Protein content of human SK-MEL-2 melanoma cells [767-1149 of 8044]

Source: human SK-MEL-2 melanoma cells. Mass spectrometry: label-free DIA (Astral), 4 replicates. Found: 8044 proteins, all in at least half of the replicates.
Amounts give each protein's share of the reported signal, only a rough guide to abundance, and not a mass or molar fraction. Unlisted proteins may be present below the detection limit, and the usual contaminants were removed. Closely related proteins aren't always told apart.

| rank | symbol | protein name | share (ppm) |
| --- | --- | --- | --- |
| 767 | GALE | UDP-glucose 4-epimerase | 230 |
| 768 | COPB1 | Coatomer subunit beta | 230 |
| 769 | GSR | Glutathione reductase, mitochondrial | 230 |
| 770 | PFKM | ATP-dependent 6-phosphofructokinase, muscle type | 230 |
| 771 | ANXA7 | Annexin A7 | 230 |
| 772 | SNRPD1 | Small nuclear ribonucleoprotein Sm D1 | 230 |
| 773 | HLA-A | HLA class I histocompatibility antigen, A alpha chain | 230 |
| 774 | PGM1 | Phosphoglucomutase-1 | 230 |
| 775 | PEPD | Xaa-Pro dipeptidase | 230 |
| 776 | RNMT | mRNA cap guanine-N(7) methyltransferase | 230 |
| 777 | FAM98B | Protein FAM98B | 230 |
| 778 | IDH3A | Isocitrate dehydrogenase [NAD] subunit alpha, mitochondrial | 230 |
| 779 | ALDH18A1 | Delta-1-pyrroline-5-carboxylate synthase | 230 |
| 780 | CSNK2B | Casein kinase II subunit beta | 230 |
| 781 | ACAT2 | Acetyl-CoA acetyltransferase, cytosolic | 230 |
| 782 | AIMP1 | Aminoacyl tRNA synthase complex-interacting multifunctional protein 1 | 230 |
| 783 | PPID | Peptidyl-prolyl cis-trans isomerase D | 230 |
| 784 | P3H1 | Prolyl 3-hydroxylase 1 | 230 |
| 785 | STOML2 | Stomatin-like protein 2, mitochondrial | 230 |
| 786 | RRBP1 | Ribosome-binding protein 1 | 230 |
| 787 | PYGL | Glycogen phosphorylase, liver form | 230 |
| 788 | API5 | Apoptosis inhibitor 5 | 230 |
| 789 | NIP7 | 60S ribosome subunit biogenesis protein NIP7 homolog | 230 |
| 790 | THRAP3 | Thyroid hormone receptor-associated protein 3 | 230 |
| 791 | TPR | Nucleoprotein TPR | 230 |
| 792 | DDB1 | DNA damage-binding protein 1 | 230 |
| 793 | ARPC3 | Actin-related protein 2/3 complex subunit 3 | 230 |
| 794 | HSD17B11 | Estradiol 17-beta-dehydrogenase 11 | 230 |
| 795 | TTC1 | Tetratricopeptide repeat protein 1 | 230 |
| 796 | LRPAP1 | Alpha-2-macroglobulin receptor-associated protein | 230 |
| 797 | SURF4 | Surfeit locus protein 4 | 230 |
| 798 | ALDH7A1 | Alpha-aminoadipic semialdehyde dehydrogenase | 230 |
| 799 | MSH6 | DNA mismatch repair protein Msh6 | 220 |
| 800 | CPNE1 | Copine-1 | 220 |
| 801 | ELOB | Elongin-B | 220 |
| 802 | LETM1 | Mitochondrial proton/calcium exchanger protein | 220 |
| 803 | IGF2BP2 | Insulin-like growth factor 2 mRNA-binding protein 2 | 220 |
| 804 | NPEPPS | Puromycin-sensitive aminopeptidase | 220 |
| 805 | HSD17B12 | Very-long-chain 3-oxoacyl-CoA reductase | 220 |
| 806 | PFDN2 | Prefoldin subunit 2 | 220 |
| 807 | DDX27 | Probable ATP-dependent RNA helicase DDX27 | 220 |
| 808 | RPA1 | Replication protein A 70 kDa DNA-binding subunit | 220 |
| 809 | EMD | Emerin | 220 |
| 810 | SF3A3 | Splicing factor 3A subunit 3 | 220 |
| 811 | RRS1 | Ribosome biogenesis regulatory protein homolog | 220 |
| 812 | HADH | Hydroxyacyl-coenzyme A dehydrogenase, mitochondrial | 220 |
| 813 | PUF60 | Poly(U)-binding-splicing factor PUF60 | 220 |
| 814 | CNBP | CCHC-type zinc finger nucleic acid binding protein | 220 |
| 815 | ARPC5L | Actin-related protein 2/3 complex subunit 5-like protein | 220 |
| 816 | CDV3 | Protein CDV3 homolog | 220 |
| 817 | METAP2 | Methionine aminopeptidase 2 | 220 |
| 818 | DAZAP1 | DAZ-associated protein 1 | 220 |
| 819 | TMED4 | Transmembrane emp24 domain-containing protein 4 | 220 |
| 820 | KIF5B | Kinesin-1 heavy chain | 220 |
| 821 | DDX19A/DDX19B | ATP-dependent RNA helicase DDX19A | 220 |
| 822 | PSMD4 | 26S proteasome non-ATPase regulatory subunit 4 | 220 |
| 823 | SLC25A4 | ADP/ATP translocase 1 | 220 |
| 824 | LYPLA2 | Acyl-protein thioesterase 2 | 220 |
| 825 | SEC24C | Protein transport protein Sec24C | 220 |
| 826 | RALA | Ras-related protein Ral-A | 220 |
| 827 | LMAN2 | Vesicular integral-membrane protein VIP36 | 220 |
| 828 | PDCD11 | Protein RRP5 homolog | 220 |
| 829 | PTPN1 | Tyrosine-protein phosphatase non-receptor type 1 | 210 |
| 830 | TMEM33 | Transmembrane protein 33 | 210 |
| 831 | NAMPT | Nicotinamide phosphoribosyltransferase | 210 |
| 832 | CYC1 | Cytochrome c1, heme protein, mitochondrial | 210 |
| 833 | ATAD3A | ATPase family AAA domain-containing protein 3A | 210 |
| 834 | TBCB | Tubulin-folding cofactor B | 210 |
| 835 | GATD3 | Glutamine amidotransferase-like class 1 domain-containing protein 3, mitochondrial | 210 |
| 836 | EEA1 | Early endosome antigen 1 | 210 |
| 837 | CPSF6 | Cleavage and polyadenylation specificity factor subunit 6 | 210 |
| 838 | MAGOHB/MAGOH | Protein mago nashi homolog 2 | 210 |
| 839 | BTF3L4 | Transcription factor BTF3 homolog 4 | 210 |
| 840 | PPIL1 | Peptidyl-prolyl cis-trans isomerase-like 1 | 210 |
| 841 | MTDH | Protein LYRIC | 210 |
| 842 | TARDBP | TAR DNA-binding protein 43 | 210 |
| 843 | STT3A | Dolichyl-diphosphooligosaccharide--protein glycosyltransferase subunit STT3A | 210 |
| 844 | DARS1 | Aspartate--tRNA ligase, cytoplasmic | 210 |
| 845 | PPIF | Peptidyl-prolyl cis-trans isomerase F, mitochondrial | 210 |
| 846 | GNG12 | Guanine nucleotide-binding protein G(I)/G(S)/G(O) subunit gamma-12 | 210 |
| 847 | MTA2 | Metastasis-associated protein MTA2 | 210 |
| 848 | IPO5 | Importin-5 | 210 |
| 849 | STUB1 | E3 ubiquitin-protein ligase CHIP | 210 |
| 850 | GGH | Gamma-glutamyl hydrolase | 210 |
| 851 | ERO1A | ERO1-like protein alpha | 210 |
| 852 | SLC25A1 | Tricarboxylate transport protein, mitochondrial | 210 |
| 853 | SRSF2 | Serine/arginine-rich splicing factor 2 | 210 |
| 854 | SAR1B | Small COPII coat GTPase SAR1B | 210 |
| 855 | RDH11 | Retinol dehydrogenase 11 | 210 |
| 856 | HACD2 | Very-long-chain (3R)-3-hydroxyacyl-CoA dehydratase 2 | 210 |
| 857 | CHORDC1 | Cysteine and histidine-rich domain-containing protein 1 | 210 |
| 858 | SOAT1 | Sterol O-acyltransferase 1 | 210 |
| 859 | YKT6 | Synaptobrevin homolog YKT6 | 210 |
| 860 | PRMT3 | Protein arginine N-methyltransferase 3 | 210 |
| 861 | TNPO1 | Transportin-1 | 210 |
| 862 | GLS | Glutaminase kidney isoform, mitochondrial | 210 |
| 863 | TOMM40 | Mitochondrial import receptor subunit TOM40 homolog | 210 |
| 864 | S100A4 | Protein S100-A4 | 210 |
| 865 | GYG1 | Glycogenin-1 | 210 |
| 866 | PAFAH1B1 | Platelet-activating factor acetylhydrolase IB subunit beta | 210 |
| 867 | RNPS1 | RNA-binding protein with serine-rich domain 1 | 200 |
| 868 | NOP58 | Nucleolar protein 58 | 200 |
| 869 | JAGN1 | Protein jagunal homolog 1 | 200 |
| 870 | TSPO | Translocator protein | 200 |
| 871 | HK1 | Hexokinase-1 | 200 |
| 872 | ENOPH1 | Enolase-phosphatase E1 | 200 |
| 873 | AHNAK2 | Protein AHNAK2 | 200 |
| 874 | RO60 | RNA-binding protein RO60 | 200 |
| 875 | RAB21 | Ras-related protein Rab-21 | 200 |
| 876 | COPG1 | Coatomer subunit gamma-1 | 200 |
| 877 | CLINT1 | Clathrin interactor 1 | 200 |
| 878 | ARF5 | ADP-ribosylation factor 5 | 200 |
| 879 | NIBAN2 | Protein Niban 2 | 200 |
| 880 | RPL7L1 | Ribosomal protein uL30-like | 200 |
| 881 | ROMO1 | Reactive oxygen species modulator 1 | 200 |
| 882 | MCM3 | DNA replication licensing factor MCM3 | 200 |
| 883 | VTA1 | Vacuolar protein sorting-associated protein VTA1 homolog | 200 |
| 884 | HK2 | Hexokinase-2 | 200 |
| 885 | DKC1 | H/ACA ribonucleoprotein complex subunit DKC1 | 200 |
| 886 | HDLBP | Vigilin | 200 |
| 887 | PNN | Pinin | 200 |
| 888 | ATP6V1G1 | V-type proton ATPase subunit G 1 | 200 |
| 889 | GRSF1 | G-rich sequence factor 1 | 200 |
| 890 | VBP1 | Prefoldin subunit 3 | 200 |
| 891 | EIF5 | Eukaryotic translation initiation factor 5 | 200 |
| 892 | NUP93 | Nuclear pore complex protein Nup93 | 200 |
| 893 | RHOG | Rho-related GTP-binding protein RhoG | 200 |
| 894 | DPYSL3 | Dihydropyrimidinase-related protein 3 | 200 |
| 895 | TWF2 | Twinfilin-2 | 200 |
| 896 | SRSF9 | Serine/arginine-rich splicing factor 9 | 190 |
| 897 | TRIM25 | E3 ubiquitin/ISG15 ligase TRIM25 | 190 |
| 898 | LYAR | Cell growth-regulating nucleolar protein | 190 |
| 899 | SMC4 | Structural maintenance of chromosomes protein 4 | 190 |
| 900 | SMU1 | WD40 repeat-containing protein SMU1 | 190 |
| 901 | MYO1B | Unconventional myosin-Ib | 190 |
| 902 | CHMP2A | Charged multivesicular body protein 2a | 190 |
| 903 | ECH1 | Delta(3,5)-Delta(2,4)-dienoyl-CoA isomerase, mitochondrial | 190 |
| 904 | GNS | N-acetylglucosamine-6-sulfatase | 190 |
| 905 | EIF3J | Eukaryotic translation initiation factor 3 subunit J | 190 |
| 906 | IPO4 | Importin-4 | 190 |
| 907 | RTCB | RNA-splicing ligase RtcB homolog | 190 |
| 908 | TXNDC17 | Thioredoxin domain-containing protein 17 | 190 |
| 909 | MAP2K1 | Dual specificity mitogen-activated protein kinase kinase 1 | 190 |
| 910 | PES1 | Pescadillo homolog | 190 |
| 911 | CSNK2A3/CSNK2A1 | Casein kinase II subunit alpha 3 | 190 |
| 912 | UBA2 | SUMO-activating enzyme subunit 2 | 190 |
| 913 | ACTL6A | Actin-like protein 6A | 190 |
| 914 | TARS1 | Threonine--tRNA ligase 1, cytoplasmic | 190 |
| 915 | PMPCB | Mitochondrial-processing peptidase subunit beta | 190 |
| 916 | EIF2A | Eukaryotic translation initiation factor 2A | 190 |
| 917 | MAP2K2 | Dual specificity mitogen-activated protein kinase kinase 2 | 190 |
| 918 | RECQL | ATP-dependent DNA helicase Q1 | 190 |
| 919 | NSA2 | Ribosome biogenesis protein NSA2 homolog | 190 |
| 920 | HNRNPUL2 | Heterogeneous nuclear ribonucleoprotein U-like protein 2 | 190 |
| 921 | CPOX | Oxygen-dependent coproporphyrinogen-III oxidase, mitochondrial | 190 |
| 922 | PDCD6 | Programmed cell death protein 6 | 190 |
| 923 | ATP5PD | ATP synthase peripheral stalk subunit d, mitochondrial | 190 |
| 924 | KRT18 | Keratin, type I cytoskeletal 18 | 190 |
| 925 | METAP1 | Methionine aminopeptidase 1 | 190 |
| 926 | LSM6 | U6 snRNA-associated Sm-like protein LSm6 | 190 |
| 927 | CHCHD2/CHCHD2P9 | Coiled-coil-helix-coiled-coil-helix domain-containing protein 2 | 190 |
| 928 | CTSA | Lysosomal protective protein | 190 |
| 929 | TMA7 | Translation machinery-associated protein 7 | 190 |
| 930 | TIPRL | TIP41-like protein | 190 |
| 931 | GORASP2 | Golgi reassembly-stacking protein 2 | 190 |
| 932 | ADSL | Adenylosuccinate lyase | 190 |
| 933 | TPPP | Tubulin polymerization-promoting protein | 190 |
| 934 | TXNL1 | Thioredoxin-like protein 1 | 190 |
| 935 | SCAMP3 | Secretory carrier-associated membrane protein 3 | 190 |
| 936 | RBM39 | RNA-binding protein 39 | 180 |
| 937 | MESD | LRP chaperone MESD | 180 |
| 938 | DUSP3 | Dual specificity protein phosphatase 3 | 180 |
| 939 | EIF5B | Eukaryotic translation initiation factor 5B | 180 |
| 940 | ERH | Enhancer of rudimentary homolog | 180 |
| 941 | ECHDC1 | Ethylmalonyl-CoA decarboxylase | 180 |
| 942 | EEF1E1 | Eukaryotic translation elongation factor 1 epsilon-1 | 180 |
| 943 | NOC2L | Nucleolar complex protein 2 homolog | 180 |
| 944 | PSMF1 | Proteasome inhibitor PI31 subunit | 180 |
| 945 | GET3 | ATPase GET3 | 180 |
| 946 | NUTF2 | Nuclear transport factor 2 | 180 |
| 947 | CORO1B | Coronin-1B | 180 |
| 948 | NCBP1 | Nuclear cap-binding protein subunit 1 | 180 |
| 949 | SPCS3 | Signal peptidase complex subunit 3 | 180 |
| 950 | UBE2S | Ubiquitin-conjugating enzyme E2 S | 180 |
| 951 | MYG1 | MYG1 exonuclease | 180 |
| 952 | STOM | Stomatin | 180 |
| 953 | RDX | Radixin | 180 |
| 954 | CMPK1 | UMP-CMP kinase | 180 |
| 955 | CTPS1 | CTP synthase 1 | 180 |
| 956 | ME2 | NAD-dependent malic enzyme, mitochondrial | 180 |
| 957 | GGCT | Gamma-glutamylcyclotransferase | 180 |
| 958 | GNB2 | Guanine nucleotide-binding protein G(I)/G(S)/G(T) subunit beta-2 | 180 |
| 959 | WBP11 | WW domain-binding protein 11 | 180 |
| 960 | SMARCC1 | SWI/SNF complex subunit SMARCC1 | 180 |
| 961 | MRTO4 | mRNA turnover protein 4 homolog | 180 |
| 962 | WASHC4 | WASH complex subunit 4 | 180 |
| 963 | RBM4B/RBM4 | RNA-binding protein 4B | 180 |
| 964 | NAA50 | N-alpha-acetyltransferase 50 | 180 |
| 965 | UBAP2L | Ubiquitin-associated protein 2-like | 180 |
| 966 | SNRNP40 | U5 small nuclear ribonucleoprotein 40 kDa protein | 180 |
| 967 | CCAR2 | Cell cycle and apoptosis regulator protein 2 | 180 |
| 968 | DNAJC11 | DnaJ homolog subfamily C member 11 | 180 |
| 969 | AP1B1/AP2B1 | AP-1 complex subunit beta-1 | 180 |
| 970 | PRPS1 | Ribose-phosphate pyrophosphokinase 1 | 180 |
| 971 | MYO1C | Unconventional myosin-Ic | 180 |
| 972 | APOD | Apolipoprotein D | 180 |
| 973 | TYMS | Thymidylate synthase | 180 |
| 974 | ERP44 | Endoplasmic reticulum resident protein 44 | 180 |
| 975 | STAT1 | Signal transducer and activator of transcription 1-alpha/beta | 180 |
| 976 | SNX12 | Sorting nexin-12 | 180 |
| 977 | MAP4 | Microtubule-associated protein 4 | 180 |
| 978 | GCLC | Glutamate--cysteine ligase catalytic subunit | 180 |
| 979 | MAD2L1 | Mitotic spindle assembly checkpoint protein MAD2A | 170 |
| 980 | HDAC2 | Histone deacetylase 2 | 170 |
| 981 | CLTA | Clathrin light chain A | 170 |
| 982 | SEC23B | Protein transport protein Sec23B | 170 |
| 983 | FANCI | Fanconi anemia group I protein | 170 |
| 984 | ENO3 | Beta-enolase | 170 |
| 985 | MRPS22 | Small ribosomal subunit protein mS22 | 170 |
| 986 | TRMT10C | tRNA methyltransferase 10 homolog C | 170 |
| 987 | PGM2 | Phosphopentomutase | 170 |
| 988 | CAV1 | Caveolin-1 | 170 |
| 989 | BICD2 | Protein bicaudal D homolog 2 | 170 |
| 990 | PBK | Lymphokine-activated killer T-cell-originated protein kinase | 170 |
| 991 | SEC62 | Translocation protein SEC62 | 170 |
| 992 | ZNF207 | BUB3-interacting and GLEBS motif-containing protein ZNF207 | 170 |
| 993 | PPME1 | Protein phosphatase methylesterase 1 | 170 |
| 994 | SF3A2 | Splicing factor 3A subunit 2 | 170 |
| 995 | SF3A1 | Splicing factor 3A subunit 1 | 170 |
| 996 | SCARB2 | Lysosome membrane protein 2 | 170 |
| 997 | DDX46 | Probable ATP-dependent RNA helicase DDX46 | 170 |
| 998 | GNB1 | Guanine nucleotide-binding protein G(I)/G(S)/G(T) subunit beta-1 | 170 |
| 999 | RALYL | RNA-binding Raly-like protein | 170 |
| 1000 | TUBB8/TUBB8B/TUBB4A/… | Tubulin beta-8 chain | 170 |
| 1001 | NOP2 | 28S rRNA (cytosine(4447)-C(5))-methyltransferase | 170 |
| 1002 | NUP107 | Nuclear pore complex protein Nup107 | 170 |
| 1003 | SRP54 | Signal recognition particle subunit SRP54 | 170 |
| 1004 | CDK5 | Cyclin-dependent kinase 5 | 170 |
| 1005 | ADRM1 | Proteasomal ubiquitin receptor ADRM1 | 170 |
| 1006 | CARS1 | Cysteine--tRNA ligase, cytoplasmic | 170 |
| 1007 | PMM2 | Phosphomannomutase 2 | 170 |
| 1008 | UBE2K | Ubiquitin-conjugating enzyme E2 K | 170 |
| 1009 | NAA15 | N-alpha-acetyltransferase 15, NatA auxiliary subunit | 170 |
| 1010 | IGF2R | Cation-independent mannose-6-phosphate receptor | 170 |
| 1011 | NNT | NAD(P) transhydrogenase, mitochondrial | 170 |
| 1012 | FTSJ3 | pre-rRNA 2'-O-ribose RNA methyltransferase FTSJ3 | 170 |
| 1013 | GBA1 | Lysosomal acid glucosylceramidase | 170 |
| 1014 | PSPC1 | Paraspeckle component 1 | 170 |
| 1015 | AP1M1 | AP-1 complex subunit mu-1 | 170 |
| 1016 | UBE2L3/UBE2L5 | Ubiquitin-conjugating enzyme E2 L3 | 170 |
| 1017 | CD59 | CD59 glycoprotein | 170 |
| 1018 | ILK | Scaffold protein ILK | 170 |
| 1019 | ABCF1 | ATP-binding cassette sub-family F member 1 | 170 |
| 1020 | ACADM | Medium-chain specific acyl-CoA dehydrogenase, mitochondrial | 170 |
| 1021 | SAFB | Scaffold attachment factor B1 | 170 |
| 1022 | VCY | Testis-specific basic protein Y 1 | 170 |
| 1023 | UBR4 | E3 ubiquitin-protein ligase UBR4 | 170 |
| 1024 | RBM25 | RNA-binding protein 25 | 170 |
| 1025 | ANP32E | Acidic leucine-rich nuclear phosphoprotein 32 family member E | 170 |
| 1026 | EWSR1 | RNA-binding protein EWS | 170 |
| 1027 | UQCRFS1/UQCRFS1P1 | Cytochrome b-c1 complex subunit Rieske, mitochondrial | 170 |
| 1028 | USP7 | Ubiquitin carboxyl-terminal hydrolase 7 | 160 |
| 1029 | LUC7L2 | Putative RNA-binding protein Luc7-like 2 | 160 |
| 1030 | COLGALT1 | Procollagen galactosyltransferase 1 | 160 |
| 1031 | SEC31A | Protein transport protein Sec31A | 160 |
| 1032 | TOR1AIP2 | Torsin-1A-interacting protein 2 | 160 |
| 1033 | GFPT1 | Glutamine--fructose-6-phosphate aminotransferase [isomerizing] 1 | 160 |
| 1034 | HMGB3 | High mobility group protein B3 | 160 |
| 1035 | STRN3 | Striatin-3 | 160 |
| 1036 | CHMP4B | Charged multivesicular body protein 4b | 160 |
| 1037 | NSFL1C | NSFL1 cofactor p47 | 160 |
| 1038 | SYNJ2BP | Synaptojanin-2-binding protein | 160 |
| 1039 | EPB41L2 | Band 4.1-like protein 2 | 160 |
| 1040 | C19orf53 | Leydig cell tumor 10 kDa protein homolog | 160 |
| 1041 | ALDH1B1 | Aldehyde dehydrogenase X, mitochondrial | 160 |
| 1042 | EIF3M | Eukaryotic translation initiation factor 3 subunit M | 160 |
| 1043 | RPA3 | Replication protein A 14 kDa subunit | 160 |
| 1044 | BCL2L2/PABPN1 | Bcl-2-like protein 2 | 160 |
| 1045 | KHDRBS3 | KH domain-containing, RNA-binding, signal transduction-associated protein 3 | 160 |
| 1046 | GLOD4 | Glyoxalase domain-containing protein 4 | 160 |
| 1047 | MCTS1/MCTS2 | Malignant T-cell-amplified sequence 1 | 160 |
| 1048 | PMPCA | Mitochondrial-processing peptidase subunit alpha | 160 |
| 1049 | PITPNB | Phosphatidylinositol transfer protein beta isoform | 160 |
| 1050 | PYGM | Glycogen phosphorylase, muscle form | 160 |
| 1051 | OTUB1 | Ubiquitin thioesterase OTUB1 | 160 |
| 1052 | BCLAF1 | Bcl-2-associated transcription factor 1 | 160 |
| 1053 | CHD4 | Chromodomain-helicase-DNA-binding protein 4 | 160 |
| 1054 | SLC25A11 | Mitochondrial 2-oxoglutarate/malate carrier protein | 160 |
| 1055 | NKRF | NF-kappa-B-repressing factor | 160 |
| 1056 | ARL1 | ADP-ribosylation factor-like protein 1 | 160 |
| 1057 | SMC3 | Structural maintenance of chromosomes protein 3 | 160 |
| 1058 | PSIP1 | PC4 and SFRS1-interacting protein | 160 |
| 1059 | YTHDF2 | YTH domain-containing family protein 2 | 160 |
| 1060 | SUCLG2 | Succinate--CoA ligase [GDP-forming] subunit beta, mitochondrial | 160 |
| 1061 | SRP72 | Signal recognition particle subunit SRP72 | 160 |
| 1062 | NDUFS2 | NADH dehydrogenase [ubiquinone] iron-sulfur protein 2, mitochondrial | 160 |
| 1063 | SNX2 | Sorting nexin-2 | 160 |
| 1064 | TUT4 | Terminal uridylyltransferase 4 | 160 |
| 1065 | CUL1 | Cullin-1 | 160 |
| 1066 | GSTK1 | Glutathione S-transferase kappa 1 | 160 |
| 1067 | MAGT1 | Dolichyl-diphosphooligosaccharide--protein glycosyltransferase subunit MAGT1 | 160 |
| 1068 | EIF2B1 | Translation initiation factor eIF2B subunit alpha | 160 |
| 1069 | DPM1 | Dolichol-phosphate mannosyltransferase subunit 1 | 160 |
| 1070 | UMPS | Uridine 5'-monophosphate synthase | 160 |
| 1071 | ELOVL5 | Very long chain fatty acid elongase 5 | 160 |
| 1072 | SFSWAP | Splicing factor, suppressor of white-apricot homolog | 160 |
| 1073 | DNMT1 | DNA (cytosine-5)-methyltransferase 1 | 160 |
| 1074 | AKR7A2 | Aflatoxin B1 aldehyde reductase member 2 | 160 |
| 1075 | TNPO3 | Transportin-3 | 160 |
| 1076 | GAR1 | H/ACA ribonucleoprotein complex subunit 1 | 150 |
| 1077 | CD47 | Leukocyte surface antigen CD47 | 150 |
| 1078 | TSPAN4 | Tetraspanin-4 | 150 |
| 1079 | FADD | FAS-associated death domain protein | 150 |
| 1080 | KATNAL2 | Katanin p60 ATPase-containing subunit A-like 2 | 150 |
| 1081 | TIMM44 | Mitochondrial import inner membrane translocase subunit TIM44 | 150 |
| 1082 | LSM4 | U6 snRNA-associated Sm-like protein LSm4 | 150 |
| 1083 | VRK1 | Serine/threonine-protein kinase VRK1 | 150 |
| 1084 | VAMP3/VAMP2 | Vesicle-associated membrane protein 3 | 150 |
| 1085 | NUDT11/NUDT4/NUDT10/… | Diphosphoinositol polyphosphate phosphohydrolase 3-beta | 150 |
| 1086 | NDUFA12 | NADH dehydrogenase [ubiquinone] 1 alpha subcomplex subunit 12 | 150 |
| 1087 | RHOC | Rho-related GTP-binding protein RhoC | 150 |
| 1088 | PDLIM5 | PDZ and LIM domain protein 5 | 150 |
| 1089 | MON2 | Protein MON2 homolog | 150 |
| 1090 | SRRM2 | Serine/arginine repetitive matrix protein 2 | 150 |
| 1091 | SLC2A1 | Solute carrier family 2, facilitated glucose transporter member 1 | 150 |
| 1092 | TMEM43 | Transmembrane protein 43 | 150 |
| 1093 | ARFGAP1 | ADP-ribosylation factor GTPase-activating protein 1 | 150 |
| 1094 | SPCS2 | Signal peptidase complex subunit 2 | 150 |
| 1095 | PSMD12 | 26S proteasome non-ATPase regulatory subunit 12 | 150 |
| 1096 | RFC3 | Replication factor C subunit 3 | 150 |
| 1097 | TUBB2A/TUBB2B | Tubulin beta-2A chain | 150 |
| 1098 | HACD3 | Very-long-chain (3R)-3-hydroxyacyl-CoA dehydratase 3 | 150 |
| 1099 | LYPLA1 | Acyl-protein thioesterase 1 | 150 |
| 1100 | CAPNS1 | Calpain small subunit 1 | 150 |
| 1101 | FAHD1 | Oxaloacetate tautomerase FAHD1, mitochondrial | 150 |
| 1102 | PRKAR2A | cAMP-dependent protein kinase type II-alpha regulatory subunit | 150 |
| 1103 | ANXA11 | Annexin A11 | 150 |
| 1104 | UBE2V2 | Ubiquitin-conjugating enzyme E2 variant 2 | 150 |
| 1105 | EHD4 | EH domain-containing protein 4 | 150 |
| 1106 | ENO2 | Gamma-enolase | 150 |
| 1107 | SLC1A4 | Neutral amino acid transporter A | 150 |
| 1108 | PRMT5 | Protein arginine N-methyltransferase 5 | 150 |
| 1109 | ERLIN2 | Erlin-2 | 150 |
| 1110 | COPS4 | COP9 signalosome complex subunit 4 | 150 |
| 1111 | SWAP70 | Switch-associated protein 70 | 150 |
| 1112 | DIAPH1 | Protein diaphanous homolog 1 | 150 |
| 1113 | SRRT | Serrate RNA effector molecule homolog | 150 |
| 1114 | MAT2B | Methionine adenosyltransferase 2 subunit beta | 150 |
| 1115 | COPS3 | COP9 signalosome complex subunit 3 | 150 |
| 1116 | PDHB | Pyruvate dehydrogenase E1 component subunit beta, mitochondrial | 150 |
| 1117 | REXO2 | Oligoribonuclease, mitochondrial | 150 |
| 1118 | LCP1 | Plastin-2 | 150 |
| 1119 | MELTF | Melanotransferrin | 150 |
| 1120 | TCEA1 | Transcription elongation factor A protein 1 | 150 |
| 1121 | NAA10 | N-alpha-acetyltransferase 10 | 150 |
| 1122 | RAB13 | Ras-related protein Rab-13 | 150 |
| 1123 | CMAS | N-acylneuraminate cytidylyltransferase | 150 |
| 1124 | CHMP1A | Charged multivesicular body protein 1a | 150 |
| 1125 | SFXN1 | Sideroflexin-1 | 150 |
| 1126 | YWHAH | 14-3-3 protein eta | 150 |
| 1127 | PREP | Prolyl endopeptidase | 150 |
| 1128 | LSG1 | Large subunit GTPase 1 homolog | 150 |
| 1129 | CCDC47 | PAT complex subunit CCDC47 | 150 |
| 1130 | RIPK1 | Receptor-interacting serine/threonine-protein kinase 1 | 150 |
| 1131 | TMEM268 | Transmembrane protein 268 | 150 |
| 1132 | DYNC1LI1 | Cytoplasmic dynein 1 light intermediate chain 1 | 150 |
| 1133 | H1-4 | Histone H1.4 | 150 |
| 1134 | TSFM | Elongation factor Ts, mitochondrial | 150 |
| 1135 | PRPF3 | U4/U6 small nuclear ribonucleoprotein Prp3 | 150 |
| 1136 | PNO1 | RNA-binding protein PNO1 | 150 |
| 1137 | BAG6 | Large proline-rich protein BAG6 | 150 |
| 1138 | ACP1 | Low molecular weight phosphotyrosine protein phosphatase | 150 |
| 1139 | EIF4G2 | Eukaryotic translation initiation factor 4 gamma 2 | 150 |
| 1140 | PDHA1 | Pyruvate dehydrogenase E1 component subunit alpha, somatic form, mitochondrial | 150 |
| 1141 | MTREX | Exosome RNA helicase MTR4 | 150 |
| 1142 | S100A11 | Protein S100-A11 | 150 |
| 1143 | MCM7 | DNA replication licensing factor MCM7 | 150 |
| 1144 | GAPVD1 | GTPase-activating protein and VPS9 domain-containing protein 1 | 140 |
| 1145 | HSPBP1 | Hsp70-binding protein 1 | 140 |
| 1146 | UQCRB | Cytochrome b-c1 complex subunit 7 | 140 |
| 1147 | NIT2 | Omega-amidase NIT2 | 140 |
| 1148 | MAGEB2 | Melanoma-associated antigen B2 | 140 |
| 1149 | TXLNA | Alpha-taxilin | 140 |